**STEAP1 (STEAP1 protein) in Homo sapiens**

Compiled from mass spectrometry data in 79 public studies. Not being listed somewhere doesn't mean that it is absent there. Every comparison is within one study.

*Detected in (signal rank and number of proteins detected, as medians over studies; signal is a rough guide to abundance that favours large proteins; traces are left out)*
* prostate tumor orthograft (Homo sapiens with Mus musculus)  no. 620 of 2700 (1 study)
* Ewing sarcoma cells  no. 1400 of 7300 (1 study)
* LNCaP cells  no. 1300 of 5000 (8 studies, middle half 1100 to 1500)
* A673 cells  no. 1900 of 6300 (1 study)
* VCaP cells  no. 2000 of 6300 (2 studies, 990 to 2900)
* OE33 cells  no. 1700 of 4600 (2 studies, 1200 to 2200)
* 22Rv1 cells  no. 2000 of 6000 (2 studies, 1700 to 2200)
* bone marrow mesenchymal stem cells  no. 2400 of 7100 (1 study)
* HCCLM3 cells  no. 2300 of 5800 (1 study)
* LNCaP AI cells  no. 2400 of 6700 (1 study)
* HPNE cells  no. 2100 of 4900 (1 study)
* HPAF-II cells  no. 2100 of 4900 (1 study)
* mesenchymal stem cells  no. 2600 of 6300 (1 study)
* induced hepatocytes  no. 3000 of 5900 (1 study)
* LM2 cells  no. 3400 of 7400 (1 study)
* dermal fibroblasts  no. 3100 of 5800 (3 studies, 2900 to 3900)
* Huh7 cells (Homo sapiens with SARS coronavirus)  no. 3300 of 6500 (1 study)
* EBC-1 cells  no. 3400 of 7100 (1 study)
* dermal microvascular endothelial cells  no. 3300 of 6500 (1 study)
* SU.86.86 cells  no. 4000 of 7900 (1 study)
* Capan-2 cells  no. 3200 of 4900 (1 study)
* foreskin fibroblasts  no. 3200 of 4800 (1 study)
* OV231 cells  no. 4000 of 7200 (1 study)
* Ewing sarcoma xenograft tumors (Homo sapiens with Mus musculus)  no. 3600 of 5600 (1 study)
* 1BR3-hTERT cells  no. 4200 of 7400 (1 study)
* HCT116 cells  no. 4400 of 7800 (5 studies, 3800 to 7000)
* IMR-90 cells  no. 4500 of 8500 (1 study)
* A549 cells  no. 4600 of 8100 (4 studies, 3700 to 5600)
* OVCAR-3 cells  no. 4400 of 7300 (1 study)
* THP-1 macrophages  no. 4300 of 7100 (1 study)
* Huh7 cells (Homo sapiens with MERS coronavirus)  no. 4300 of 6900 (1 study)
* U-87 MG cells  no. 4600 of 7900 (2 studies, 3800 to 5500)
* H441 cells  no. 4600 of 7600 (1 study)
* SW480 cells  no. 4800 of 8500 (1 study)
* THP-1 macrophages (Homo sapiens with Vaccinia virus)  no. 4600 of 7200 (1 study)
* gastric cancer cell lines  no. 4700 of 7500 (1 study)
* osteoblasts  no. 4600 of 7100 (1 study)
* SNU-C5 cells  no. 5000 of 8000 (1 study)
* SNU-C5 cells (Homo sapiens with Escherichia coli)  no. 5400 of 9100 (1 study)
* synovial membrane  no. 4700 of 7000 (1 study)
* head and neck squamous cell carcinoma tumor  no. 5500 of 9200 (1 study)
* SUM159PT cells  no. 4900 of 7200 (1 study)
* cultured cancer cells  no. 5300 of 8300 (1 study)
* SW620 cells  no. 5500 of 7900 (1 study)
* U2OS cells  no. 5600 of 8000 (1 study)
* Huh7 cells  no. 6200 of 9800 (3 studies, 3800 to 7300)
* 1321N1 cells  no. 6700 of 11000 (1 study)
* iPSC-derived cardiomyocytes  no. 7000 of 11000 (1 study)
* colorectal tumor  no. 6900 of 10000 (1 study)

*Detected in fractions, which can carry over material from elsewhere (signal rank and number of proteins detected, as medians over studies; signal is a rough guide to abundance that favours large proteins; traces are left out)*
* Ewing sarcoma xenograft tumors, plasma membrane (Homo sapiens with Mus musculus)  no. 210 of 1800 (1 study)
* LNCaP cells, extracellular vesicles  no. 390 of 3800 (1 study)
* HEK293T cells, extracellular vesicles  no. 520 of 2500 (1 study)
* A549 cells, early endosomes (Homo sapiens with Influenza A virus)  no. 1400 of 7400 (1 study)
* A549 cells, late endosomes (Homo sapiens with Influenza A virus)  no. 1700 of 7200 (1 study)

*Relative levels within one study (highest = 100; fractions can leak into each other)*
* bone cancer cell lines 100, prostate cancer cell lines 81, pancreas cancer cell lines 36, pleura cancer cell lines 25, down to endometrium cancer cell lines 5
* HCC70 cells 100, HCC1937 cells 20, BT-549 cells 18, HCC1954 cells 18, down to LCC2 cells 12
* SUM149PT cells 100, HCC38 cells 60, HCC1143 cells 40, BT-20 cells 30, down to HCC1419 cells 19
* MDA-MB-231 cells 100, HCC1937 cells 29, SUM185PE cells 25, BT-549 cells 19, down to MDA-MB-468 cells 15
* LNCaP cells 100, A549 cells 4, HepG2 cells 1, HEK293 cells 1, down to MCF7 cells 1

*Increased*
* human Hap1 cells; chloroquine vs untreated: 1.6× (n=2)
* human Hap1 cells; chloroquine vs untreated, both DDI2 knockout: 1.5× (n=2)
* human Flp-In T-REx HEK293 cells inducibly expressing V5-FLAG-tagged GCase or empty vector; E326K GCase overexpression vs empty vector: 1.5× (n=2)
* human Huh7 cells; 10 µM DUBTAC A1 (48 h) vs DMSO: 1.6× (n=3)
* induced hepatocytes differentiated from human iPSCs in culture vs human induced pluripotent stem cells; induced hepatocytes vs iPSCs, both control: quantified only in iHep control (n=5)
* human Ff-I01 iPSCs differentiated into hepatocyte-like cells in 2D culture; day 11 of differentiation vs day 0 iPSCs: 5.8× (n=3)
* human Ff-I01 iPSCs differentiated into hepatocyte-like cells in 2D culture; day 13 of differentiation vs day 0 iPSCs: 14× (n=3)
* human Ff-I01 iPSCs differentiated into hepatocyte-like cells in 2D culture; day 17 of differentiation vs day 0 iPSCs: 25× (n=2)
* human Ff-I01 iPSCs differentiated into hepatocyte-like cells in 2D culture; day 21 of differentiation vs day 0 iPSCs: 16× (n=3)
* human LNCaP prostate cancer cells vs human RWPE-1 benign prostate epithelial cells; LNCaP prostate cancer cells vs benign RWPE-1 cells, both in MEM: 2.2× (n=3)
* human MDA-MB-231 breast cancer cells; WEHI-092 (6 h) vs DMSO: 2× (n=5)
* human MDA-MB-231 triple-negative breast cancer cells; radioresistant vs parental (radiosensitive): 3.3× (n=3)
* in vitro differentiated human SGBS adipocytes; rosiglitazone vs DMSO (8 days): 1.7× (n=3)

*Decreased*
* human A549 lung adenocarcinoma cells; bleomycin (60 ug/mL, 72 h) vs DMSO control: 1.6× (n=5)
* human A673 Ewing sarcoma cells with doxycycline-inducible EWSR1-FLI1 shRNA; doxycycline-induced EWSR1-FLI1 knockdown vs untreated: 3.4× (n=3)
* human EW-1 Ewing sarcoma cells with doxycycline-inducible EWSR1-FLI1 shRNA; doxycycline-induced EWSR1-FLI1 knockdown vs untreated: 3.3× (n=3)
* human EW-7 Ewing sarcoma cells with doxycycline-inducible EWSR1-FLI1 shRNA; doxycycline-induced EWSR1-FLI1 knockdown vs untreated: 2.2× (n=3)
* human HCC827 lung adenocarcinoma cells; gefitinib-resistant HCC827/GR vs parental HCC827: quantified only in HCC827 parental (n=3)
* human HCCLM3 hepatocellular carcinoma cells; TGFB1 (10 ng/mL, 48 h) vs untreated: 1.6× (n=3)
* human HEK cells with inducible His-tagged SPG7; doxycycline-induced SPG7 E409Q vs uninduced (DMSO): 2× (n=5)
* human HT-1080 fibrosarcoma cells; elesclomol with CuCl2 vs vehicle (DMSO): 1.4× (n=3)
* human HT-1080 fibrosarcoma cells; RSL3 vs vehicle (DMSO): 1.4× (n=3)
* human Huh7 hepatoma cells; MERS-CoV infection (24 h) vs mock: 1.3× (n=3)
* proliferative early-passage human IMR90 lung fibroblasts; serum starvation (0.01% FBS, 1 day) vs complete medium: quantified only in untreated (n=3)
* human IMR90 lung fibroblasts; replicative senescent vs proliferative cells: 2.6× (n=4)
* human IMR90 lung fibroblasts; replicative senescence vs proliferative cells: 2.4× (n=4)
* human IMR90 lung fibroblasts; replicative senescence vs proliferative: 1.8× (n=4)
* human IMR90 lung fibroblasts; replicative senescence vs proliferative, both treated with 8 uM Bortezomib for 4 h: 2.4× (n=4)
* human induced pluripotent stem cells 201B7 vs human dermal fibroblasts HDF1388 in culture; iPSC 201B7 vs parental dermal fibroblasts: 16× (n=3)
* immortalized human KM155C25 skeletal muscle satellite cells; differentiation day 1 (24 h) vs proliferating myoblasts (day -1): 1.3× (n=3)
* immortalized human KM155C25 skeletal muscle satellite cells; differentiation day 2 (48 h) vs proliferating myoblasts (day -1): 2× (n=3)
* immortalized human KM155C25 skeletal muscle satellite cells; differentiation day 3 (72 h) vs proliferating myoblasts (day -1): 2× (n=3)
* immortalized human KM155C25 skeletal muscle satellite cells; differentiation day 4 (96 h) vs proliferating myoblasts (day -1): 2× (n=3)
* human LNCaP prostate cancer cells grown as 3D organoids in matrix; bicalutamide-resistant vs parental: 1.8× (n=4)
* human LNCaP prostate cancer cells grown as 3D organoids in matrix; apalutamide-resistant vs parental: 2× (n=4)
* human LNCaP cells; compound T (48 h) vs DMSO: 2.1× (n=3)
* early-stage non-small cell lung cancer tumours; large cell neuroendocrine carcinoma vs adenocarcinoma: 1.4× (n=10)
* human OE33 oesophageal adenocarcinoma cells; radioresistant OE33R vs parental radiosensitive OE33P: 1.6× (n=4)
* human PANC-1 pancreatic cancer cells; RMC-7977 (24 h) vs DMSO: 2.2× (n=3)
* human PANC-1 pancreatic cancer cells; RMC-7977 (168 h) vs DMSO: 3.4× (n=3)
* human PaTu-8902 pancreatic cancer cells; 5 uM brequinar (7 days) vs DMSO: 1.7× (n=3)
* human PC3 prostate cancer cells vs human RWPE-1 benign prostate epithelial cells; PC3 prostate cancer cells vs benign RWPE-1 cells, both in MEM: 2.3× (n=3)
* human PC3 cells; compound T (48 h) vs DMSO: 3.3× (n=3)
* human POE Ewing sarcoma cells with doxycycline-inducible EWSR1-FLI1 shRNA; doxycycline-induced EWSR1-FLI1 knockdown vs untreated: 2.4× (n=3)
* human RD-ES Ewing sarcoma cells with doxycycline-inducible EWSR1-FLI1 shRNA; doxycycline-induced EWSR1-FLI1 knockdown vs untreated: 2.5× (n=3)
* in vitro differentiated human SGBS adipocytes; 10 µM TBBPA vs DMSO (4 days): 2.9× (n=4)
* in vitro differentiated human SGBS adipocytes; 10 µM TCBPA vs DMSO (4 days): 2.5× (n=4)
* in vitro differentiated human SGBS adipocytes; 10 µM TBBPA vs DMSO (8 days): 1.7× (n=4)
* in vitro differentiated human SGBS adipocytes; 10 µM TCBPA vs DMSO (8 days): 2.4× (n=4)
* PMA-differentiated human THP-1 macrophages; MVA infection (12 h) vs mock-infected (12 h): 1.4× (n=2)
* PMA-differentiated human THP-1 macrophages; MVA infection with cytosine arabinoside (12 h) vs mock-infected (12 h): 1.5× (n=2)

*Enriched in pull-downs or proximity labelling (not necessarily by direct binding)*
* anti-Cav-1 pull-downs from human XG-21 myeloma cells vs anti-IgG isotype control pull-downs from human XG-21 myeloma cells; Cav-1 pull-down vs IgG isotype control pull-down: quantified only in Cav-1 IP (n=5)